== FAM83B (Protein FAM83B), Homo sapiens ==

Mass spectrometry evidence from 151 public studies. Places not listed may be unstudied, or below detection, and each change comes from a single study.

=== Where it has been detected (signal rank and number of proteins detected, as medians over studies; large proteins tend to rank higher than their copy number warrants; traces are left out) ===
- urothelial cells: no. 300 of 7500 (1 study)
- urothelial cells (Homo sapiens with BK polyomavirus): no. 300 of 7500 (1 study)
- MCF7 and T47D cells: no. 480 of 7400 (1 study)
- NCI-H1568 cells: no. 720 of 7200 (1 study)
- germinal vesicle oocytes: no. 670 of 6000 (1 study)
- N/TERT-1 keratinocytes: no. 830 of 6900 (1 study)
- 2-cell embryo: no. 910 of 6100 (1 study)
- bronchial epithelial cells: no. 1200 of 5500 (1 study)
- HaCaT cells (Homo sapiens with Human alphaherpesvirus 1): no. 1200 of 5800 (1 study)
- bronchial epithelial cells (Homo sapiens with Severe acute respiratory syndrome-related coronavirus): no. 1300 of 5400 (1 study)
- bronchial epithelial cells (Homo sapiens with Severe acute respiratory syndrome coronavirus 2): no. 1400 of 5400 (1 study)
- renal proximal tubular epithelial cells: no. 1700 of 7500 (1 study)
- blastocyst: no. 1500 of 5800 (1 study)
- epidermis: no. 930 of 2100 (2 studies, 840 to 1000)
- MCF-7 cells: no. 1700 of 5900 (23 studies, middle half 1300 to 2600)
- epidermal keratinocytes: no. 1300 of 3400 (2 studies, 1100 to 1400)
- epidermis of skin equivalent: no. 1400 of 3700 (1 study)
- LS180 cells: no. 2400 of 11000 (1 study)
- renal proximal tubular epithelial cells (Homo sapiens with BK polyomavirus): no. 2000 of 7500 (1 study)
- iPSC-derived microglia: no. 1100 of 2100 (1 study)
- organotypic epidermis: no. 1900 of 6700 (1 study)
- KYSE-270 cells: no. 2200 of 8300 (1 study)
- GP2d cells: no. 1900 of 6200 (1 study)
- limbal epithelial stem cells: no. 1600 of 4100 (1 study)
- skin organoid epidermis: no. 2200 of 7100 (1 study)
- OKF6/TERT1 cells: no. 1700 of 4100 (1 study)
- HaCaT cells: no. 2300 of 7100 (4 studies, 1100 to 4400)
- HBEC3-KT cells: no. 1900 of 4600 (1 study)
- oral squamous cell carcinoma: no. 1800 of 4600 (1 study)
- esophagus: no. 2100 of 5800 (3 studies, 1700 to 4000)
- Calu-3 cells (Homo sapiens with Severe acute respiratory syndrome coronavirus 2): no. 2400 of 7400 (3 studies, 1900 to 4500)
- AsPC-1 cells: no. 2300 of 6700 (1 study)
- skin tumor: no. 2500 of 6500 (1 study)
- JJN-3 cells: no. 3000 of 8400 (1 study)
- keratinocytes: no. 2100 of 4200 (4 studies, 1400 to 2500)
- MDA-MB-468 cells: no. 2700 of 6700 (3 studies, 2600 to 3400)
- Flp-In 293 cells: no. 2900 of 7700 (1 study)
- SNU-C5 cells (Homo sapiens with Escherichia coli): no. 3200 of 9100 (1 study)
- Caco-2 cells (Homo sapiens with Severe acute respiratory syndrome coronavirus 2): no. 2700 of 6300 (2 studies, 2600 to 2800)
- skin: no. 2000 of 3600 (4 studies, 1100 to 2400)
- cultured breast cell line: no. 2900 of 6900 (1 study)
- NCI-H292 cells: no. 2700 of 6000 (1 study)
- SNU-C5 cells: no. 3100 of 8000 (1 study)
- gastric cancer cell lines: no. 3000 of 7500 (1 study)
- head and neck squamous cell carcinoma tumor: no. 3400 of 9200 (1 study)
- Caco-2 cells: no. 2900 of 6300 (2 studies, 2600 to 3200)
- colon goblet cells: no. 3100 of 6800 (1 study)
- BeWo b30 cells: no. 2400 of 4000 (1 study)
- HSC-6 cells: no. 2100 of 3200 (1 study)
- SCC-25 cells: no. 2200 of 3300 (1 study)
- mammary epithelial and breast cancer cell lines: no. 2500 of 4300 (1 study)
- N/TERT keratinocytes: no. 2600 of 4700 (1 study)
- Calu-3 cells: no. 3300 of 7400 (2 studies, 2100 to 4500)
- colon organoids: no. 3300 of 7500 (1 study)
- BT-20 cells: no. 3500 of 8100 (1 study)
- A431 cells: no. 3500 of 8000 (2 studies, 3300 to 3700)
- KM12 cells: no. 3200 of 6700 (1 study)
- KM12L4a cells: no. 3000 of 5600 (1 study)
- enteroids: no. 3300 of 6300 (1 study)
- HT-29 cells: no. 3900 of 9100 (3 studies, 1100 to 4600)
- intestinal epithelial cell monolayers: no. 3100 of 5500 (1 study)
- intestinal organoid monolayers (Homo sapiens with microbial community): no. 3300 of 6300 (1 study)
- cultured cancer cells: no. 3800 of 8300 (1 study)
- KM12SM cells: no. 3400 of 6700 (1 study)
- OE33 cells: no. 3100 of 5500 (1 study)
- Hs 578T cells: no. 3100 of 5500 (1 study)
- MCF10A cells: no. 3700 of 7300 (4 studies, 2500 to 4800)
- transplanted colon organoids: no. 3000 of 4700 (1 study)
- OVCAR-3 cells: no. 4200 of 8700 (2 studies, 4000 to 4400)
- EGI-1 cells: no. 3600 of 5800 (1 study)
- Panc 10.05 cells: no. 3500 of 5500 (1 study)
- KM12C cells: no. 4000 of 6800 (1 study)
- SU.86.86 cells: no. 4300 of 7900 (1 study)
- embryonic stem cells: no. 4700 of 8900 (1 study)
- DLD-1 cells: no. 4400 of 7800 (4 studies, 1300 to 6100)
- T47D cells: no. 4100 of 6900 (1 study)
- SCaBER cells: no. 3700 of 5400 (1 study)
- induced pluripotent stem cells: no. 4400 of 7500 (2 studies, 3900 to 4900)
- OECM-1 cells: no. 4200 of 6700 (1 study)
- HCT116 cells: no. 4600 of 7800 (9 studies, middle half 4100 to 5800)
- induced hepatocytes: no. 4000 of 5900 (1 study)
- foreskin fibroblasts: no. 5000 of 8800 (1 study)
- colorectal tumor: no. 4800 of 8000 (2 studies, 3900 to 5600)
- Huh7 cells: no. 5100 of 9100 (2 studies)
- induced neurons: no. 4600 of 7600 (1 study)
- HEK293 cells: no. 5000 of 8700 (5 studies, 4400 to 6000)
- SK-MEL-28 cells: no. 5600 of 11000 (1 study)
- jejunal enterocytes: no. 4300 of 6200 (1 study)
- jejunal enteroids: no. 4500 of 6700 (1 study)
- BT-549 cells: no. 4700 of 7200 (2 studies, 4400 to 5100)
- iPSC-derived retinal pigment epithelium: no. 5000 of 7600 (1 study)
- RKO cells: no. 4900 of 7000 (1 study)
- embryoid bodies: no. 5800 of 9500 (1 study)
- SW1463 cells: no. 5600 of 8600 (1 study)
- Flp-In T-REx 293 cells: no. 5500 of 8300 (1 study)
- 1321N1 cells: no. 7000 of 11000 (1 study)

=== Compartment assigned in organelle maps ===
- nucleus (UniProt gives cytoplasm and membrane): CFBE41o- cells
- mitochondrion (UniProt gives cytoplasm and membrane): NCI-H1568 cells

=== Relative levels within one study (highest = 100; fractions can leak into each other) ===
- esophagus cancer cell lines 100, upper aerodigestive tract cancer cell lines 89, large intestine cancer cell lines 67, stomach cancer cell lines 56, down to haematopoietic and lymphoid cancer cell lines 12
- MCF7 cells 100, HCC1954 cells 60, HCC1937 cells 56, LCC2 cells 44, down to SK-BR-3 cells 19
- MCF7 cells 100, SUM149PT cells 57, HCC1143 cells 45, HCC38 cells 36, down to MDA-MB-157 cells 20
- HT-29 cells 100, induced pluripotent stem cells 24, RKO cells 13
- embryoid bodies 100, embryonic stem cells 45, foreskin fibroblasts 42
- KYSE-270 cells 100, SU.86.86 cells 24
- MCF7 cells 100, A431 cells 26, SK-MEL-147 cells 6
- AsPC-1 cells 100, Panc 10.05 cells 38, PANC-1 cells 11, HPAC cells 8, down to SW1990 cells 1

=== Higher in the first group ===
- embryoid bodies differentiated from human HS980 embryonic stem cells vs human HS980 embryonic stem cells | embryoid body differentiation vs undifferentiated stem cells | 2.2x (n=3)
- microdissected parenchymal regions of pancreas from pancreatic ductal adenocarcinoma patients | neoplastic parenchyma vs histologically healthy acinar parenchyma | 8.6x (n=9)
- human HCT116 colorectal cancer cells | BRG1 knockout after 8 months vs early time point | 1.6x (n=2)
- induced hepatocytes differentiated from human iPSCs in culture vs human induced pluripotent stem cells | induced hepatocytes vs iPSCs, both control | 1.8x (n=5)
- human iPSC-derived cells carrying doxycycline-inducible NGN2, cultured feeder-free | day 7 of neuronal induction vs undifferentiated iPSCs | 1.6x (n=3)
- human iPSC-derived cells carrying doxycycline-inducible NGN2, cultured feeder-free | day 14 of neuronal induction vs undifferentiated iPSCs | 2.8x (n=3)
- human induced pluripotent stem cells differentiated into keratinocytes in culture | day 17 of differentiation vs day 0 | 13x (n=5)
- human Ff-I01 iPSCs differentiated into hepatocyte-like cells in 2D culture | day 4 of differentiation vs day 0 iPSCs | 1.5x (n=2)
- human Ff-I01 iPSCs differentiated into hepatocyte-like cells in 2D culture | day 7 of differentiation vs day 0 iPSCs | 2.3x (n=3)
- human Ff-I01 iPSCs differentiated into hepatocyte-like cells in 2D culture | day 9 of differentiation vs day 0 iPSCs | 2.1x (n=3)
- human Ff-I01 iPSCs differentiated into hepatocyte-like cells in 2D culture | day 11 of differentiation vs day 0 iPSCs | 3.1x (n=3); this study has 3 more such comparisons
- human jejunal enteroids derived from adult stem cells | basal-out suspension culture vs Matrigel culture, both in differentiation medium for 6 days | 2.3x (n=4)
- human JMSU1 bladder cancer cells | erdafitinib-resistant vs parental | 2.5x (n=3)
- early-stage non-small cell lung cancer tumours | squamous cell carcinoma vs adenocarcinoma | 3.1x (n=32)
- pancreatic cells differentiated in vitro from human embryonic stem cell line HUES8 | day 59 duct-like organoids vs day 13 pancreatic progenitors | 1.8x (n=3)
- human induced pluripotent stem cell-derived retinal pigment epithelium monolayers | 12 h after enzymatic dissociation vs undissociated monolayer | 1.5x (n=3)
- human induced pluripotent stem cell-derived retinal pigment epithelium monolayers | 48 h after enzymatic dissociation vs undissociated monolayer | 1.4x (n=3)
- human naive pluripotent stem cells differentiated in 2D culture toward trophectoderm | 2% DMSO vs N2B27 medium without DMSO | 1.9x

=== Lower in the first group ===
- human 22Rv1 prostate cancer cells vs human RWPE-1 benign prostate epithelial cells | 22Rv1 prostate cancer cells vs benign RWPE-1 cells, both in MEM | 7.4x (n=3)
- 10-week cortical organoids differentiated from human induced pluripotent stem cells vs human induced pluripotent stem cells (UCLiOO017-A-1 line) | cortical organoids (IDMA medium) vs undifferentiated iPSCs | quantified only in iPSC (n=3)
- esophageal biopsies from humans | Barrett's esophagus vs normal esophagus | 1.9x (n=5)
- human HCC827 lung adenocarcinoma cells | gefitinib-resistant HCC827/GR vs parental HCC827 | quantified only in HCC827 parental (n=3)
- human HEK293 cells | BI03058451 (1 µM, 24 h) vs DMSO | 1.8x (n=3)
- human KOLF2.1J iPSCs differentiated into neurons in culture | day 10 of neuronal differentiation vs undifferentiated iPSCs | 100x (n=5)
- primary human kidney proximal tubular epithelial cells (hTECs) expanded in culture | TGF-β for 48 h (samples labelled tgfb_1ug) vs untreated | 1.3x (n=3)
- primary human kidney proximal tubular epithelial cells (hTECs) expanded in culture | TGF-β for 48 h (samples labelled tgfb_2ug) vs untreated | 1.3x (n=3)
- human MCF7 breast cancer cells | STARD7 shRNA knockdown vs control shRNA | 2.4x (n=3)
- human MCF7 breast cancer cells | tamoxifen-resistant (TAMR) cells with 4-hydroxytamoxifen vs parental cells in normal medium | 1.7x (n=3)
- human NCI-H1944 lung adenocarcinoma cells | IFN-γ (24 h) vs no IFN-γ, both with negative control siRNA | 1.3x (n=3)
- human NCI-H1944 lung adenocarcinoma cells | IFN-γ (48 h) vs no IFN-γ, both with negative control siRNA | 1.4x (n=3)
- human NCI-H1944 lung adenocarcinoma cells | IFN-γ (48 h) vs no IFN-γ, both with PTP4A1 siRNA | 1.3x (n=3)
- human PC3 prostate cancer cells vs human RWPE-1 benign prostate epithelial cells | PC3 prostate cancer cells vs benign RWPE-1 cells, both in MEM | quantified only in RWPE-1 MEM (n=3)
- human SW620 colorectal adenocarcinoma cells vs human SW480 colorectal adenocarcinoma cells | SW620 vs SW480 cells | 5.6x (n=3)

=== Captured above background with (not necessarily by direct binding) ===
- PhastID proximity-labeling streptavidin pull-downs from human A549 cells | wild-type KRAS PhastID pull-down vs no-bait control | 140x (n=3)
- PhastID proximity-labeling streptavidin pull-downs from human A549 cells | KRAS G12C PhastID pull-down vs no-bait control | 130x (n=3)
- PhastID proximity-labeling streptavidin pull-downs from human A549 cells | KRAS G12D PhastID pull-down vs no-bait control | 98x (n=3)
- PhastID proximity-labeling streptavidin pull-downs from human A549 cells | KRAS G12V PhastID pull-down vs no-bait control | 33x (n=3)
- streptavidin pull-downs of biotinylated proteins from human cells with doxycycline-inducible TurboID fusions | RAF1 catalytic domain-TurboID vs GFP-TurboID, both amino acid starved for 30 min | 2.1x (n=3)
- anti-IGF2BP3 or control IgG immunoprecipitates from human HCT116 cells | anti-IGF2BP3 pull-down vs control IgG, DMSO vehicle | 54x (n=3)
- anti-IGF2BP3 or control IgG immunoprecipitates from human HCT116 cells | anti-IGF2BP3 pull-down vs control IgG, tunicamycin | 34x (n=3)
- anti-IGF2BP3 or control IgG immunoprecipitates from human HCT116 cells | anti-IGF2BP3 pull-down with RNase wash vs control IgG, DMSO vehicle | 75x (n=3)
- streptavidin pull-downs from human Flp-In T-REx HEK293 cells expressing BirA* fusion proteins, treated with tetracycline and biotin | EPHB6-BirA*-FLAG pull-down vs YFP-BirA*-FLAG control | 48x (n=3)
- streptavidin pull-downs of miniTurbo proximity labelling in human Flp-In T-REx 293 cells | LYN-miniTurbo pull-down vs GFP-miniTurbo, both DMSO | 5.4x (n=3)
- streptavidin pull-downs of biotinylated proteins from human HEK293 DPP9 knockout Flp-In T-REx cells | HA-miniTurboID-DPP9 S730A pull-down vs cells without bait, both with thapsigargin | 9.4x (n=2)
- streptavidin pull-downs of APEX2-biotinylated proteins from human HEK293T cells | late endosome/lysosome APEX2 (LAMTOR1) vs cytosolic APEX2 (NES) | quantified only in LAMTOR1 (n=3)
- streptavidin pull-downs from human HEK293 T-REx cells expressing BirA*-FLAG fusions, induced with tetracycline and treated with biotin | EPHA2-BirA*-FLAG BioID vs YFP-BirA*-FLAG control | 44x (n=3)

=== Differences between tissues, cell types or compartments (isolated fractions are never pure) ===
- Homo sapiens | cultured fibroblasts vs cultured keratinocytes | quantified only in keratinocytes (n=5)
- Homo sapiens | HT-29 cells vs iPSCs | 4.2x higher (n=3)

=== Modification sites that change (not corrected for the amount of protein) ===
- S466 phosphorylation (Q5T0W9): human pluripotent stem cells differentiating into cerebral organoids | 8 days vs 0 min of differentiation | 1.5x lower (n=4)
- S5 phosphorylation (Q5T0W9): human HaCaT cells | 10% serum (10 min) vs untreated | 26x lower (n=4)
- S543 phosphorylation (Q5T0W9): human HCT116 cells | Salmonella infection for 2 h vs 30 min | 1.9x lower (n=3)
- S664 phosphorylation (Q5T0W9): human 5637 bladder cancer cells | hypoxia and glucose deprivation vs normoxia and glucose-replete | 2.1x higher (n=3)
- S664 phosphorylation (Q5T0W9): human pluripotent stem cells differentiating into cerebral organoids | 8 days vs 0 min of differentiation | 2.1x lower (n=4)
- S664 phosphorylation (Q5T0W9): human SW837 colorectal cancer cells | MRTX1257 (24 h) vs DMSO | 1.4x higher (n=4)
- S729 phosphorylation (Q5T0W9): human pluripotent stem cells differentiating into cerebral organoids | 4 days vs 0 min of differentiation | 1.9x lower (n=4)
- S729 phosphorylation (Q5T0W9): human pluripotent stem cells differentiating into cerebral organoids | 8 days vs 0 min of differentiation | 2.8x lower (n=4)
- S739 phosphorylation (Q5T0W9): human HaCaT cells | 10% serum (10 min) vs untreated | 1.8x lower (n=4)
- S764 phosphorylation (Q5T0W9): human DLD-1 cells | 10% serum (10 min) vs untreated | 59x lower (n=4)
- S764 phosphorylation (Q5T0W9): human NCI-H358 lung cancer cells | MRTX1257 (72 h) vs DMSO | 1.5x lower (n=4)
- S764 phosphorylation (Q5T0W9): human HaCaT cells | 10% serum (10 min) vs untreated | 180x lower (n=4)
- S764 phosphorylation (Q5T0W9): human HCT116 cells | Salmonella infection (30 min) vs uninfected | 2.7x lower (n=3)
- S764 phosphorylation (Q5T0W9): human HCT116 cells | Salmonella infection for 2 h vs 30 min | 1.9x higher (n=3)
- S764 phosphorylation (Q5T0W9): human MCF-7 breast cancer cells | FGF4 (1 h) vs untreated | 2.3x lower (n=3)
- S764 phosphorylation (Q5T0W9): human pluripotent stem cells differentiating into cerebral organoids | 4 days vs 0 min of differentiation | 3x lower (n=4)
- S764 phosphorylation (Q5T0W9): human pluripotent stem cells differentiating into cerebral organoids | 8 days vs 0 min of differentiation | 4.1x lower (n=4)
- S764 phosphorylation (Q5T0W9): human SW837 colorectal cancer cells | MRTX1257 (24 h) vs DMSO | 1.3x higher (n=4)
- S766 phosphorylation (Q5T0W9): differentiated human SGBS adipocytes at day 12 | 2 µM rosiglitazone vs solvent control | 3.6x lower (n=4)
- S766 phosphorylation (Q5T0W9): differentiated human SGBS adipocytes at day 12 vs human SGBS preadipocytes | differentiated adipocytes (solvent) vs preadipocytes | 6.5x higher (n=4)
- S766 phosphorylation (Q5T0W9): human pluripotent stem cells differentiating into cerebral organoids | 4 days vs 0 min of differentiation | 2.5x lower (n=4)
- S766 phosphorylation (Q5T0W9): human pluripotent stem cells differentiating into cerebral organoids | 8 days vs 0 min of differentiation | 4.8x lower (n=4)
- S777 phosphorylation (Q5T0W9): human HaCaT cells | 10% serum (10 min) vs untreated | 2.8x lower (n=4)
- S780 phosphorylation (Q5T0W9): human BT-474 cells | 10% serum (10 min) vs untreated | 5.6x lower (n=4)
- S802 phosphorylation (Q5T0W9): human HaCaT cells | 10% serum (10 min) vs untreated | 76x higher (n=4)
- S803 phosphorylation (Q5T0W9): human 5637 bladder cancer cells | hypoxia and glucose deprivation vs normoxia and glucose-replete | 2.4x higher (n=3)
- S803 phosphorylation (Q5T0W9): human DLD-1 cells | 10% serum (10 min) vs untreated | 3.4x lower (n=4)
- S803 phosphorylation (Q5T0W9): human HaCaT cells | 10% serum (10 min) vs untreated | 5.9x lower (n=4)
- S809 phosphorylation (Q5T0W9): human A549 cells | HBSS starvation (1 h) vs fed DMEM | 2.2x lower (n=6)
- S809 phosphorylation (Q5T0W9): human DLD-1 cells | 10% serum (10 min) vs untreated | 4.1x lower (n=4)
- S809 phosphorylation (Q5T0W9): human HaCaT cells | 10% serum (10 min) vs untreated | 2.6x lower (n=4)
- S845 phosphorylation (Q5T0W9): human DLD-1 cells | 10% serum (10 min) vs untreated | 2.3x lower (n=4)
- S845 phosphorylation (Q5T0W9): human HaCaT cells | 10% serum (10 min) vs untreated | 1.9x lower (n=4)
- S845 phosphorylation (Q5T0W9): human SW837 colorectal cancer cells | MRTX1257 (24 h) vs DMSO | 1.4x higher (n=4)
- S869 phosphorylation (Q5T0W9): human 5637 bladder cancer cells | hypoxia and glucose deprivation vs normoxia and glucose-replete | 4.9x higher (n=3)
- S869 phosphorylation (Q5T0W9): human HaCaT cells | 10% serum (10 min) vs untreated | 3.6x lower (n=4)
- S869 phosphorylation (Q5T0W9): human OVCAR5 ovarian cancer cells | cisplatin for 24 h vs untreated, V5-CT45 cells | quantified only in CT45 untreated (n=4)
- S869 phosphorylation (Q5T0W9): human pluripotent stem cells differentiating into cerebral organoids | 4 days vs 0 min of differentiation | 1.7x lower (n=4)
- S869 phosphorylation (Q5T0W9): human pluripotent stem cells differentiating into cerebral organoids | 8 days vs 0 min of differentiation | 2x lower (n=4)
- S869 phosphorylation (Q5T0W9): human SW837 colorectal cancer cells | MRTX1257 (72 h) vs DMSO | 1.6x higher (n=4)
- S899 phosphorylation (Q5T0W9): human HaCaT cells | 10% serum (10 min) vs untreated | 2.7x lower (n=4)
- S914 phosphorylation (Q5T0W9): human DLD-1 cells | 10% serum (10 min) vs untreated | 14x higher (n=4)
- S920 phosphorylation (Q5T0W9): human DLD-1 cells | 10% serum (10 min) vs untreated | 1.7x higher (n=4)
- S976 phosphorylation (Q5T0W9): human HaCaT cells | 10% serum (10 min) vs untreated | 440x lower (n=4)
- T439 phosphorylation (Q5T0W9): human HaCaT cells | 10% serum (10 min) vs untreated | 2.2x lower (n=4)
- T583 phosphorylation (Q5T0W9): human BT-474 cells | 10% serum (10 min) vs untreated | 4.6x higher (n=4)
- T583 phosphorylation (Q5T0W9): human DLD-1 cells | 10% serum (10 min) vs untreated | 6.5x higher (n=4)
- T583 phosphorylation (Q5T0W9): human HaCaT cells | 10% serum (10 min) vs untreated | 9.1x higher (n=4)
- T782 phosphorylation (Q5T0W9): human BT-474 cells | 10% serum (10 min) vs untreated | 3.4x lower (n=4)
- T782 phosphorylation (Q5T0W9): human DLD-1 cells | 10% serum (10 min) vs untreated | 2.3x lower (n=4)
- T782 phosphorylation (Q5T0W9): human HaCaT cells | 10% serum (10 min) vs untreated | 2.9x lower (n=4)
- T782 phosphorylation (Q5T0W9): human MCF-7 breast cancer cells | FGF4 (1 h) vs untreated | 2.3x lower (n=3)